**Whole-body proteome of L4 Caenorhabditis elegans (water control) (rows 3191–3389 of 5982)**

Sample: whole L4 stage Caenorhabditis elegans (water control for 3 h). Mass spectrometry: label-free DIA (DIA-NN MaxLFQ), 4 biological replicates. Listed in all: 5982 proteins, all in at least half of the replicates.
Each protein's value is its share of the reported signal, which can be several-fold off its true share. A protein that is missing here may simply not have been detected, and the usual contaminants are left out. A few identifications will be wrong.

| Id | Name | Share (ppm) | Detected in |
| --- | --- | --- | --- |
| F58G6.7 | Copper transport protein | 25 | 3/4 |
| Y48E1B.2a | G domain-containing protein | 25 | 4/4 |
| T02G5.12 | MFS domain-containing protein | 25 | 4/4 |
| T01D3.5 |  | 25 | 4/4 |
| C32D5.12 | 3Beta_HSD domain-containing protein | 25 | 4/4 |
| Y46G5A.29 |  | 25 | 4/4 |
| ugt-48 | Putative UDP-glucuronosyltransferase ugt-48 | 25 | 4/4 |
| R05G6.8 | Phosphoinositide phospholipase C | 25 | 4/4 |
| T12D8.10 |  | 25 | 4/4 |
| acsd-1 | 2-amino-3-carboxymuconate-6-semialdehyde decarboxylase | 25 | 4/4 |
| C01G8.9c | ARID domain-containing protein | 25 | 4/4 |
| K07C11.7 | UPF0046 protein K07C11.7 | 25 | 4/4 |
| K04G2.6 | Protein VAC14 homolog | 25 | 4/4 |
| C33H5.11a |  | 25 | 4/4 |
| T06D10.1 |  | 25 | 4/4 |
| F56D5.6a |  | 25 | 4/4 |
| Y6B3B.9a |  | 25 | 4/4 |
| hil-3 | Histone H1.3 | 25 | 4/4 |
| psmd-9 | Probable 26S proteasome non-ATPase regulatory subunit 9 | 24 | 4/4 |
| F21D5.3a | Plastocyanin-like domain-containing protein | 24 | 4/4 |
| rab-39 | Ras-related protein rab-39 | 24 | 4/4 |
| C39E9.13 |  | 24 | 4/4 |
| B0379.3a |  | 24 | 4/4 |
| T03F7.7b | CRAL-TRIO domain-containing protein | 24 | 4/4 |
| chat-1 | CDC50 family protein chat-1 | 24 | 4/4 |
| Y45F10D.11a | Beta-lactamase domain-containing protein | 24 | 4/4 |
| lin-10 | Protein lin-10 | 24 | 4/4 |
| ZC8.3 | MYND-type domain-containing protein | 24 | 4/4 |
| C17B7.12 |  | 24 | 4/4 |
| spas-1 | Spastin homolog | 24 | 4/4 |
| F25B3.1 |  | 24 | 4/4 |
| T19B10.1 | Cytochrome P450 family | 24 | 4/4 |
| E01B7.1 | USP domain-containing protein | 24 | 4/4 |
| C17H12.4 | COesterase domain-containing protein | 24 | 4/4 |
| F55A4.5 |  | 24 | 4/4 |
| Y105E8A.23a | DNA-directed RNA polymerase | 24 | 4/4 |
| C25D7.7 | Small monomeric GTPase | 24 | 4/4 |
| Y57G11C.33a | Erf4 domain-containing protein | 24 | 4/4 |
| C06C3.1a | PRKG1_interact domain-containing protein | 24 | 4/4 |
| D2045.9 |  | 24 | 4/4 |
| gob-1 | Trehalose-phosphatase | 24 | 4/4 |
| F49D11.9a | GLTP domain-containing protein | 24 | 4/4 |
| pde-6 | Probable 3',5'-cyclic phosphodiesterase pde-6 | 24 | 4/4 |
| Y69H2.7a |  | 24 | 4/4 |
| rnp-6 | Poly(U)-binding-splicing factor rnp-6 | 24 | 4/4 |
| Y116F11B.3 |  | 24 | 4/4 |
| Y57E12AL.6 |  | 24 | 4/4 |
| F55A12.5 |  | 24 | 4/4 |
| Y76A2A.2a | P-type Cu(+) transporter | 24 | 4/4 |
| Y75B8A.24 | 1-phosphatidylinositol 4-kinase | 24 | 4/4 |
| mog-1 | Probable pre-mRNA-splicing factor ATP-dependent RNA helicase mog-1 | 24 | 4/4 |
| C02C6.3a | LRRCT domain-containing protein | 24 | 4/4 |
| F59F4.1 | Acyl-coenzyme A oxidase | 24 | 4/4 |
| E02H1.1 | Probable dimethyladenosine transferase | 24 | 4/4 |
| Y53C12B.3a | Nanos-type domain-containing protein | 24 | 4/4 |
| unc-94 | Tropomodulin | 24 | 4/4 |
| F44E2.10 | Malectin domain-containing protein | 24 | 4/4 |
| F36D4.2 | Trafficking protein particle complex subunit | 24 | 4/4 |
| T01C8.2 |  | 24 | 4/4 |
| Y73F8A.25a | CCR4-NOT transcription complex subunit 11 | 24 | 4/4 |
| B0464.6 | Uncharacterized protein B0464.6 | 24 | 4/4 |
| F41E7.4 |  | 24 | 4/4 |
| H27M09.1 | RNA helicase | 24 | 4/4 |
| pmk-1 | Mitogen-activated protein kinase pmk-1 | 24 | 4/4 |
| unc-98 | Zinc finger protein unc-98 | 24 | 4/4 |
| K07C11.4 | Carboxylic ester hydrolase | 24 | 4/4 |
| F01F1.4 | FYVE-type domain-containing protein | 24 | 4/4 |
| jac-1 | Juxtamembrane domain-associated catenin | 24 | 4/4 |
| Y51H4A.7 | Probable urocanate hydratase | 24 | 4/4 |
| F02E9.10c | WD_REPEATS_REGION domain-containing protein | 24 | 4/4 |
| gba-1 | Putative glucosylceramidase 1 | 24 | 4/4 |
| C08F8.2 | ATP-dependent RNA helicase SUV3 homolog, mitochondrial | 24 | 4/4 |
| Y80D3A.5 | Cytochrome P450 family | 24 | 4/4 |
| D2013.6 | GRAM domain-containing protein | 24 | 4/4 |
| F38A3.2 | Col_cuticle_N domain-containing protein | 24 | 4/4 |
| C50F4.11 |  | 24 | 4/4 |
| rig-3 | Neuronal immunoglobulin domain-containing protein rig-3 | 24 | 4/4 |
| fndc-1 | FUN14 domain-containing protein fndc-1 | 24 | 4/4 |
| T07A9.10 |  | 24 | 4/4 |
| Y57G11C.9a | RRM domain-containing protein | 24 | 4/4 |
| pelo-1 | Protein pelota homolog | 24 | 4/4 |
| Y48A6C.4 | Ipi1_N domain-containing protein | 23 | 4/4 |
| Y17G7B.18 | Probable RNA methyltransferase Y17G7B.18 | 23 | 4/4 |
| F27C8.1 |  | 23 | 4/4 |
| Y54G2A.45a | Lipase_3 domain-containing protein | 23 | 4/4 |
| F57B10.8 |  | 23 | 4/4 |
| ZK856.8 |  | 23 | 4/4 |
| F59C6.4 | Ribosomal RNA-processing protein 40 | 23 | 4/4 |
| F10D7.3 | Uncharacterized monothiol glutaredoxin F10D7.3 | 23 | 4/4 |
| T08A9.2 |  | 23 | 4/4 |
| T10F2.5 | Trafficking protein particle complex subunit 2-like protein | 23 | 4/4 |
| dhs-5 | Uncharacterized oxidoreductase dhs-5 | 23 | 4/4 |
| ZK228.3 | Acetyltransf_18 domain-containing protein | 23 | 4/4 |
| F09F3.9 | Carn_acyltransf domain-containing protein | 23 | 4/4 |
| C49H3.10a | Exportin-T | 23 | 4/4 |
| F26D2.2 |  | 23 | 4/4 |
| C17F4.7 |  | 23 | 4/4 |
| unc-16 | JNK-interacting protein | 23 | 4/4 |
| Y37A1B.17a | SH3 domain-containing protein | 23 | 4/4 |
| C26H9A.2a |  | 23 | 4/4 |
| D1054.3a | SGS domain-containing protein | 23 | 4/4 |
| atg-4.1 | Cysteine protease atg-4.1 | 23 | 4/4 |
| sfxn-5 | Sideroflexin-5 | 23 | 4/4 |
| F10B5.8 | Integrator complex subunit 11 | 23 | 4/4 |
| M03A1.7 | DB domain-containing protein | 23 | 4/4 |
| nsun-5 | 26S rRNA (cytosine-C(5))-methyltransferase nsun-5 | 23 | 4/4 |
| shc-1 | SHC-transforming protein homolog 1 | 23 | 4/4 |
| M03C11.4 | Histone acetyltransferase type B catalytic subunit | 23 | 4/4 |
| F41H10.10 | HORMA domain-containing protein | 23 | 4/4 |
| H38K22.1 |  | 23 | 4/4 |
| Y110A2AR.3a | DUF1681 domain-containing protein | 23 | 4/4 |
| pgal-1 | Probable peptidyl-alpha-hydroxyglycine alpha-amidating lyase pgal-1 | 23 | 4/4 |
| W01F3.2 |  | 23 | 4/4 |
| F43B10.2a | RNA polymerase II-associated factor 1 homolog | 23 | 4/4 |
| ZK809.2 | Tafazzin family protein | 23 | 4/4 |
| ZC477.3a |  | 23 | 4/4 |
| Y47D3A.27 |  | 23 | 4/4 |
| T20G5.11 |  | 23 | 4/4 |
| Y48A5A.1 | Protein SHQ1 homolog | 23 | 4/4 |
| erh-2 | Enhancer of rudimentary homolog 2 | 23 | 4/4 |
| C04G6.3 | Phospholipase | 23 | 4/4 |
| pph-6 | Serine/threonine-protein phosphatase 6 catalytic subunit | 23 | 4/4 |
| C10G11.6a |  | 23 | 3/4 |
| CD4.4 | VPS37 C-terminal domain-containing protein | 23 | 4/4 |
| W09D10.4 | Protein phosphatase | 23 | 4/4 |
| R13H4.4d | Alpha-catenin-like protein hmp-1 | 23 | 4/4 |
| R07E3.5a | PlsC domain-containing protein | 23 | 4/4 |
| F59A7.9 | Cysteine synthase | 23 | 4/4 |
| F15G9.1 | Uncharacterized protein F15G9.1 | 23 | 4/4 |
| F55D10.1 | Alpha-mannosidase | 23 | 4/4 |
| T01G9.4 | Nuclear pore complex protein Nup85 | 23 | 4/4 |
| pfkb-1.2 | 6-phosphofructo-2-kinase/fructose-2,6-bisphosphatase | 23 | 4/4 |
| ggtb-1 | Probable geranylgeranyl transferase type-2 subunit beta | 23 | 4/4 |
| F55A12.3 | PIPK domain-containing protein | 23 | 4/4 |
| M4.1a | FHA domain-containing protein | 23 | 4/4 |
| lnp-1 | Endoplasmic reticulum junction formation protein lunapark-1 | 23 | 4/4 |
| ptrn-1 | Patronin (microtubule-binding protein) homolog | 23 | 4/4 |
| F09B9.4 |  | 23 | 4/4 |
| let-363 | Target of rapamycin homolog | 23 | 4/4 |
| H10E21.4 |  | 23 | 4/4 |
| R08B4.3 | Protein yippee-like | 23 | 4/4 |
| prp-40 | WW domain-containing protein ZK1098.1 | 23 | 4/4 |
| C33A12.7 | Lactamase_B domain-containing protein | 23 | 4/4 |
| Y37A1B.7 |  | 23 | 4/4 |
| K11H12.4 |  | 23 | 4/4 |
| lin-13 | Zinc finger protein lin-13 | 23 | 4/4 |
| F18E2.1a | Purple acid phosphatase | 23 | 4/4 |
| pid-3 | Protein pid-3 | 23 | 4/4 |
| C52G5.2 | THAP4_heme-bd domain-containing protein | 23 | 4/4 |
| C33H5.10 |  | 23 | 4/4 |
| fem-2 | Protein phosphatase fem-2 | 22 | 4/4 |
| F53C11.8 | WD_REPEATS_REGION domain-containing protein | 22 | 4/4 |
| F47B7.7a |  | 22 | 4/4 |
| mog-4 | Probable pre-mRNA-splicing factor ATP-dependent RNA helicase mog-4 | 22 | 4/4 |
| dct-6 | Protein dct-6 | 22 | 4/4 |
| F44G4.3 |  | 22 | 4/4 |
| C47E12.2 | ADP\/ATP translocase | 22 | 4/4 |
| ZK256.1a | Calcium-transporting ATPase | 22 | 4/4 |
| ctr-9 | RNA polymerase-associated protein CTR9 | 22 | 4/4 |
| R148.2 | Late endosomal\/lysosomal adaptor and MAPK and MTOR activator 5 | 22 | 4/4 |
| F28B3.9 | PlsC domain-containing protein | 22 | 4/4 |
| tric-1B.2 | Trimeric intracellular cation channel type 1B.2 | 22 | 3/4 |
| Y39G10AR.9a | WD_REPEATS_REGION domain-containing protein | 22 | 4/4 |
| C27H6.9 | PDDEXK_1 domain-containing protein | 22 | 4/4 |
| C29H12.1 | Arginine--tRNA ligase | 22 | 4/4 |
| T10E10.7 | Col_cuticle_N domain-containing protein | 22 | 4/4 |
| C16A3.6 | Protein MAK16 homolog | 22 | 4/4 |
| Y58A7A.3 | IBR domain-containing protein | 22 | 4/4 |
| vit-1 | Vitellogenin-1 | 22 | 4/4 |
| AC3.7 | Glucuronosyltransferase | 22 | 4/4 |
| M7.5 | Ubiquitin-like modifier-activating enzyme ATG7 | 22 | 4/4 |
| ZK688.5 | Uncharacterized protein ZK688.5 | 22 | 4/4 |
| bud-31 | Protein BUD31 homolog | 22 | 4/4 |
| F56B3.4a | RPAP1_N domain-containing protein | 22 | 4/4 |
| T19D12.1a |  | 22 | 4/4 |
| bub-1 | Mitotic checkpoint serine/threonine-protein kinase bub-1 | 22 | 4/4 |
| F42A10.7 |  | 22 | 4/4 |
| Y119D3B.17 |  | 22 | 4/4 |
| ZK643.5 | Uncharacterized protein ZK643.5 | 22 | 4/4 |
| H26D21.2 | DNA_MISMATCH_REPAIR_2 domain-containing protein | 22 | 4/4 |
| cacn-1 | Splicing factor Cactin | 22 | 4/4 |
| Y71F9B.16a | J domain-containing protein | 22 | 4/4 |
| F54F2.9 | Uncharacterized protein F54F2.9 | 22 | 4/4 |
| C01H6.7a | Bromo domain-containing protein | 22 | 4/4 |
| ero-1 | Endoplasmic reticulum oxidoreductin-1 | 22 | 4/4 |
| cul-5 | Cullin-5 | 22 | 4/4 |
| daz-1 | DAZ protein 1 | 22 | 4/4 |
| rep-1 | Rab proteins geranylgeranyltransferase component A 1 | 22 | 4/4 |
| F41G3.6 |  | 22 | 4/4 |
| F23H12.1 | V-SNARE coiled-coil homology domain-containing protein | 22 | 4/4 |
| cnnm-1 | Metal transporter cnnm-1 | 22 | 4/4 |
| F13H8.5b | DB domain-containing protein | 22 | 4/4 |
| swsn-2.2 | SWI/SNF chromatin-remodeling accessory subunit 2 | 22 | 4/4 |
| T28F2.3 | Carbonic anhydrase | 22 | 4/4 |
| F46E10.8 | Ubiquitin carboxyl-terminal hydrolase | 22 | 4/4 |
| C13B7.6 |  | 22 | 4/4 |
| C25H3.3 | 4HBT domain-containing protein | 22 | 4/4 |
| orai-1 | Protein orai | 22 | 4/4 |
| dcp-66 | Transcription factor dcp-66 | 22 | 4/4 |